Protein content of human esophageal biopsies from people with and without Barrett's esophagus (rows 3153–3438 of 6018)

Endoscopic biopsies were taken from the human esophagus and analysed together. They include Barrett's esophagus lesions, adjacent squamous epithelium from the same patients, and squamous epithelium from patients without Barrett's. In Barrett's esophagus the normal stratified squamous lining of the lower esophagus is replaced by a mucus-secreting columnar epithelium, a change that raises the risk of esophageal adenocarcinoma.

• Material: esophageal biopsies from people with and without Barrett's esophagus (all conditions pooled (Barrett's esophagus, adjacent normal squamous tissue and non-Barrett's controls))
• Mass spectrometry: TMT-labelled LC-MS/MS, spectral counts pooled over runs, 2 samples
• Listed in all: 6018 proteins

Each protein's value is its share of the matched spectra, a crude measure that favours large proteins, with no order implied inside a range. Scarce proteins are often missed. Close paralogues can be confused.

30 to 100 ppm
Gene,Protein
ABCB6,ATP-binding cassette sub-family B member 6
ABRAXAS2,BRISC complex subunit Abraxas 2
ADAM15,Disintegrin and metalloproteinase domain-containing protein 15
ADNP,Activity-dependent neuroprotector homeobox protein
AEBP1,Adipocyte enhancer-binding protein 1
AHCTF1,Protein ELYS
ALG2,"Alpha-1,3/1,6-mannosyltransferase ALG2"
ALOX5,Polyunsaturated fatty acid 5-lipoxygenase
ANKRD13A,Ankyrin repeat domain-containing protein 13A
ANKRD17,Ankyrin repeat domain-containing protein 17
ANKRD28,Serine/threonine-protein phosphatase 6 regulatory ankyrin repeat subunit A
AQP3,Aquaporin-3
ARHGAP32,Rho GTPase-activating protein 32
ARHGAP5,Rho GTPase-activating protein 5
ARL6IP1,ADP-ribosylation factor-like protein 6-interacting protein 1
ARMH3,Armadillo-like helical domain-containing protein 3
ARMT1,Damage-control phosphatase ARMT1
ARSA,Arylsulfatase A
ATP2B1,Plasma membrane calcium-transporting ATPase 1
ATP7A,Copper-transporting ATPase 1
BABAM1,BRISC and BRCA1-A complex member 1
BACC1,BPTF-associated chromatin complex component 1
BCS1L,Mitochondrial chaperone BCS1
BIN1,Myc box-dependent-interacting protein 1
BRD10,Uncharacterized bromodomain-containing protein 10
BRD4,Bromodomain-containing protein 4
C11orf98,Uncharacterized protein C11orf98
C1orf122,Uncharacterized protein C1orf122
C1R,Complement C1r subcomponent
C2CD5,C2 domain-containing protein 5
CAMSAP1,Calmodulin-regulated spectrin-associated protein 1
CC2D1B,Coiled-coil and C2 domain-containing protein 1B
CCDC86,Coiled-coil domain-containing protein 86
CCDC91,Coiled-coil domain-containing protein 91
CD46,Membrane cofactor protein
CD63,CD63 antigen
CD81,CD81 antigen
CDS1,Phosphatidate cytidylyltransferase 1
CERS3,Ceramide synthase 3
CFHR1,Complement factor H-related protein 1
CHD2,Chromodomain-helicase-DNA-binding protein 2
CLASP2,CLIP-associating protein 2
COL16A1,Collagen alpha-1(XVI) chain
COL4A1,Collagen alpha-1(IV) chain
COMMD8,COMM domain-containing protein 8
COQ10B,"Coenzyme Q-binding protein COQ10 homolog B, mitochondrial"
COQ6,"Ubiquinone biosynthesis monooxygenase COQ6, mitochondrial"
COQ8A,"Atypical kinase COQ8A, mitochondrial"
COX7B,"Cytochrome c oxidase subunit 7B, mitochondrial"
CPSF3,Cleavage and polyadenylation specificity factor subunit 3
CROT,Peroxisomal carnitine O-octanoyltransferase
CRYZL1,Quinone oxidoreductase-like protein 1
CTBP2,C-terminal-binding protein 2
CTCF,Transcriptional repressor CTCF
CTDP1,RNA polymerase II subunit A C-terminal domain phosphatase
CTPS2,CTP synthase 2
CTTNBP2,Cortactin-binding protein 2
CWC15,Spliceosome-associated protein CWC15 homolog
CYP20A1,Cytochrome P450 20A1
CYP4F12,Cytochrome P450 4F12
DCTPP1,dCTP pyrophosphatase 1
DCUN1D1,DCN1-like protein 1
DDB2,DNA damage-binding protein 2
DDR1,Epithelial discoidin domain-containing receptor 1
DIDO1,Death-inducer obliterator 1
DNAH8,Dynein axonemal heavy chain 8
DOCK2,Dedicator of cytokinesis protein 2
EEF1A2,Elongation factor 1-alpha 2
EGLN1,Egl nine homolog 1
ELN,Elastin
EMC8,ER membrane protein complex subunit 8
ERGIC3,Endoplasmic reticulum-Golgi intermediate compartment protein 3
F12,Coagulation factor XII
FAM50A,Protein FAM50A
FAM83D,Protein FAM83D
FAM98B,Protein FAM98B
FCSK,L-fucose kinase
FHL3,Four and a half LIM domains protein 3
FNBP1L,Formin-binding protein 1-like
FNDC3A,Fibronectin type-III domain-containing protein 3A
FTSJ3,pre-rRNA 2'-O-ribose RNA methyltransferase FTSJ3
GALK2,N-acetylgalactosamine kinase
GALNT2,Polypeptide N-acetylgalactosaminyltransferase 2
GALNT4,Polypeptide N-acetylgalactosaminyltransferase 4
GAR1,H/ACA ribonucleoprotein complex subunit 1
GBP7,Guanylate-binding protein 7
GIT2,ARF GTPase-activating protein GIT2
GLIPR2,Golgi-associated plant pathogenesis-related protein 1
GNA15,Guanine nucleotide-binding protein subunit alpha-15
GNAO1,Guanine nucleotide-binding protein G(o) subunit alpha
GNB4,Guanine nucleotide-binding protein subunit beta-4
GNL3,Guanine nucleotide-binding protein-like 3
GNPNAT1,Glucosamine 6-phosphate N-acetyltransferase
GORASP1,Golgi reassembly-stacking protein 1
GSK3B,Glycogen synthase kinase-3 beta
GTF3C3,General transcription factor 3C polypeptide 3
GTPBP4,GTP-binding protein 4
GUF1,"Translation factor GUF1, mitochondrial"
H6PD,GDH/6PGL endoplasmic bifunctional protein
HARS2,"Histidine--tRNA ligase, mitochondrial"
HAT1,Histone acetyltransferase type B catalytic subunit
HDAC2,Histone deacetylase 2
HDGFL3,Hepatoma-derived growth factor-related protein 3
HERC4,Probable E3 ubiquitin-protein ligase HERC4
HEXA,Beta-hexosaminidase subunit alpha
HINT3,Adenosine 5'-monophosphoramidase HINT3
HMOX1,Heme oxygenase 1
HSBP1,Heat shock factor-binding protein 1
IGKV4-1,Immunoglobulin kappa variable 4-1
IKBKG,NF-kappa-B essential modulator
INTS1,Integrator complex subunit 1
IPO9,Importin-9
KDM2A,Lysine-specific demethylase 2A
KEAP1,Kelch-like ECH-associated protein 1
KLK8,Kallikrein-8
KRI1,Protein KRI1 homolog
L1RE1,LINE-1 retrotransposable element ORF1 protein
LACTB2,Endoribonuclease LACTB2
LAGE3,EKC/KEOPS complex subunit LAGE3
LAMTOR1,Ragulator complex protein LAMTOR1
LCP2,Lymphocyte cytosolic protein 2
LGALS9,Galectin-9
LNPK,Endoplasmic reticulum junction formation protein lunapark
LPIN1,Phosphatidate phosphatase LPIN1
LRCH4,Leucine-rich repeat and calponin homology domain-containing protein 4
LRRFIP2,Leucine-rich repeat flightless-interacting protein 2
LY75,Lymphocyte antigen 75
MAP7D1,MAP7 domain-containing protein 1
MAPKAPK3,MAP kinase-activated protein kinase 3
MAVS,Mitochondrial antiviral-signaling protein
MBD2,Methyl-CpG-binding domain protein 2
MCEE,"Methylmalonyl-CoA epimerase, mitochondrial"
MCMBP,Mini-chromosome maintenance complex-binding protein
MFAP2,Microfibrillar-associated protein 2
MFF,Mitochondrial fission factor
MISP3,Uncharacterized protein MISP3
MKRN2,E3 ubiquitin-protein ligase makorin-2
MLYCD,"Malonyl-CoA decarboxylase, mitochondrial"
MMAB,Corrinoid adenosyltransferase MMAB
MNDA,Myeloid cell nuclear differentiation antigen
MRPL16,Large ribosomal subunit protein uL16m
MRPL17,Large ribosomal subunit protein bL17m
MRPL22,Large ribosomal subunit protein uL22m
MRPL37,Large ribosomal subunit protein mL37
MRPS31,Small ribosomal subunit protein mS31
MRPS34,Small ribosomal subunit protein mS34
MRPS35,Small ribosomal subunit protein mS35
MTPAP,"Poly(A) RNA polymerase, mitochondrial"
MTX3,Metaxin-3
MYL9,Myosin regulatory light polypeptide 9
MYO1G,Unconventional myosin-Ig
MYO9B,Unconventional myosin-IXb
NAGA,Alpha-N-acetylgalactosaminidase
NCBP3,Nuclear cap-binding protein subunit 3
NCK2,Cytoplasmic protein NCK2
NDUFA4L2,NADH dehydrogenase [ubiquinone] 1 alpha subcomplex subunit 4-like 2
NEXN,Nexilin
NPEPL1,Probable aminopeptidase NPEPL1
NT5C3A,Cytosolic 5'-nucleotidase 3A
NTPCR,Cancer-related nucleoside-triphosphatase
NUDT3,Diphosphoinositol polyphosphate phosphohydrolase 1
NUP62,Nuclear pore glycoprotein p62
NUP85,Nuclear pore complex protein Nup85
ODR4,Protein odr-4 homolog
OGFR,Opioid growth factor receptor
OTUD4,OTU domain-containing protein 4
PAAF1,Proteasomal ATPase-associated factor 1
PAK4,Serine/threonine-protein kinase PAK 4
PAPLN,Papilin
PAPOLA,Poly(A) polymerase alpha
PARP12,Protein mono-ADP-ribosyltransferase PARP12
PARP9,Protein mono-ADP-ribosyltransferase PARP9
PBXIP1,Pre-B-cell leukemia transcription factor-interacting protein 1
PCNT,Pericentrin
PDP1,"[Pyruvate dehydrogenase [acetyl-transferring]]-phosphatase 1, mitochondrial"
PDZD11,PDZ domain-containing protein 11
PEX14,Peroxisomal membrane protein PEX14
PFN2,Profilin-2
PI4K2A,Phosphatidylinositol 4-kinase type 2-alpha
PIK3R2,Phosphatidylinositol 3-kinase regulatory subunit beta
PIP4K2A,Phosphatidylinositol 5-phosphate 4-kinase type-2 alpha
PLEKHF2,Pleckstrin homology domain-containing family F member 2
PLGRKT,Plasminogen receptor (KT)
PLOD3,Multifunctional procollagen lysine hydroxylase and glycosyltransferase LH3
PLRG1,Pleiotropic regulator 1
POLR1A,DNA-directed RNA polymerase I subunit RPA1
POLR1C,DNA-directed RNA polymerases I and III subunit RPAC1
PPFIBP1,Liprin-beta-1
PPIE,Peptidyl-prolyl cis-trans isomerase E
PPIG,Peptidyl-prolyl cis-trans isomerase G
PPM1A,Protein phosphatase 1A
PPOX,Protoporphyrinogen oxidase
PPP1R12C,Protein phosphatase 1 regulatory subunit 12C
PPP1R2,Protein phosphatase inhibitor 2
PPWD1,Peptidylprolyl isomerase domain and WD repeat-containing protein 1
PRG3,Proteoglycan 3
PRKAG1,5'-AMP-activated protein kinase subunit gamma-1
PRPF4,U4/U6 small nuclear ribonucleoprotein Prp4
PSCA,Prostate stem cell antigen
PSMG3,Proteasome assembly chaperone 3
PTPN12,Tyrosine-protein phosphatase non-receptor type 12
PTRH2,"Peptidyl-tRNA hydrolase 2, mitochondrial"
PUM1,Pumilio homolog 1
PWP2,Periodic tryptophan protein 2 homolog
PYCR1,"Pyrroline-5-carboxylate reductase 1, mitochondrial"
RAB12,Ras-related protein Rab-12
RAB5B,Ras-related protein Rab-5B
RALGAPA2,Ral GTPase-activating protein subunit alpha-2
RANBP3,Ran-binding protein 3
RAP1GAP2,Rap1 GTPase-activating protein 2
RBBP9,Serine hydrolase RBBP9
RBM15,RNA-binding protein 15
REG1A,Lithostathine-1-alpha
RNASE1,Ribonuclease pancreatic
RNASE2,Non-secretory ribonuclease
RPA2,Replication protein A 32 kDa subunit
RPA3,Replication protein A 14 kDa subunit
RPF2,Ribosome production factor 2 homolog
RRP9,U3 small nucleolar RNA-interacting protein 2
RRS1,Ribosome biogenesis regulatory protein homolog
RTN4IP1,"NAD(P)H oxidoreductase RTN4IP1, mitochondrial"
RUFY3,Protein RUFY3
SCAMP3,Secretory carrier-associated membrane protein 3
SCO2,"Protein SCO2 homolog, mitochondrial"
SDHC,"Succinate dehydrogenase cytochrome b560 subunit, mitochondrial"
SEC14L2,SEC14-like protein 2
SELENOF,Selenoprotein F
SH3BGRL2,SH3 domain-binding glutamic acid-rich-like protein 2
SKIL,Ski-like protein
SLC25A22,Mitochondrial glutamate carrier 1
SLC44A1,Choline transporter-like protein 1
SLURP1,Secreted Ly-6/uPAR-related protein 1
SMG1,Serine/threonine-protein kinase SMG1
SNCG,Gamma-synuclein
SNF8,Vacuolar-sorting protein SNF8
SNX17,Sorting nexin-17
SORL1,Sortilin-related receptor
SPG7,Mitochondrial inner membrane m-AAA protease component paraplegin
SPRYD4,SPRY domain-containing protein 4
SRA1,Steroid receptor RNA activator 1
SRSF10,Serine/arginine-rich splicing factor 10
SRXN1,Sulfiredoxin-1
STAP2,Signal-transducing adaptor protein 2
STK10,Serine/threonine-protein kinase 10
SUPT6H,Transcription elongation factor SPT6
SUPV3L1,"ATP-dependent RNA helicase SUPV3L1, mitochondrial"
SYMPK,Symplekin
TARS2,"Threonine--tRNA ligase, mitochondrial"
TBC1D15,TBC1 domain family member 15
TBCD,Tubulin-specific chaperone D
TBK1,Serine/threonine-protein kinase TBK1
TBL3,Transducin beta-like protein 3
TIMMDC1,"Complex I assembly factor TIMMDC1, mitochondrial"
TMEM205,Transmembrane protein 205
TMEM40,Transmembrane protein 40
TMF1,TATA element modulatory factor
TMX2,Thioredoxin-related transmembrane protein 2
TNFAIP2,Tumor necrosis factor alpha-induced protein 2
TP53BP1,TP53-binding protein 1
TRA2A,Transformer-2 protein homolog alpha
TRAF2,TNF receptor-associated factor 2
TRAPPC6B,Trafficking protein particle complex subunit 6B
TRIM47,E3 ubiquitin-protein ligase TRIM47
TRIM5,Tripartite motif-containing protein 5
TRIR,Telomerase RNA component interacting RNase
TRPM4,Transient receptor potential cation channel subfamily M member 4
TSSC4,U5 small nuclear ribonucleoprotein TSSC4
TUBG2,Tubulin gamma-2 chain
UBE2R2,Ubiquitin-conjugating enzyme E2 R2
UBXN7,UBX domain-containing protein 7
VAC14,Protein VAC14 homolog
WASHC3,WASH complex subunit 3
WDFY1,WD repeat and FYVE domain-containing protein 1
WDR12,Ribosome biogenesis protein WDR12
WDR36,WD repeat-containing protein 36
WDR37,WD repeat-containing protein 37
WDR48,WD repeat-containing protein 48
WDR91,WD repeat-containing protein 91
XAB2,Pre-mRNA-splicing factor SYF1
XIAP,E3 ubiquitin-protein ligase XIAP
YME1L1,ATP-dependent zinc metalloprotease YME1L1
YOD1,Ubiquitin thioesterase OTU1
ZDHHC13,Palmitoyltransferase ZDHHC13
ZNF326,DBIRD complex subunit ZNF326
ZNF598,E3 ubiquitin-protein ligase ZNF598
ZSWIM8,Zinc finger SWIM domain-containing protein 8